XP_418574.1 (kinesin-1 heavy chain isoform X1), Gallus gallus

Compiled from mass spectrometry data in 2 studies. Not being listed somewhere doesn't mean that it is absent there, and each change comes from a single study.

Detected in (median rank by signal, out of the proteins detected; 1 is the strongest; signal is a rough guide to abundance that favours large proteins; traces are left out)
DF-1 cells  rank 330 of 2800 (1 study)
DF-1 cells (Gallus gallus with Infectious bursal disease virus)  rank 360 of 2900 (1 study)
upper beak epithelium  rank 980 of 1500 (1 study)